Title: BP0205 – Putative exported protein OS, Bordetella pertussis [Q7W0D8]

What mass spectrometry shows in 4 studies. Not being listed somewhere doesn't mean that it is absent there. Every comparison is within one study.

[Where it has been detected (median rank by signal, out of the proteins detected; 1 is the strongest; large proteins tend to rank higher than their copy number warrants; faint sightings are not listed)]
cultured cells; rank 55 of 1500 (4 studies, 8 to 600)

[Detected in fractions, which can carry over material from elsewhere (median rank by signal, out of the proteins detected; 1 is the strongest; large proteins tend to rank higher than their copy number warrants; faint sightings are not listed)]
cultured cells, culture medium; rank 210 of 710 (1 study)

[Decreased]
TCA-precipitated culture supernatant of Bordetella pertussis Tohama I grown in Stainer-Scholte medium; JN1 rplN 5'-UTR mutant vs wild type: 1.5-fold (n=3)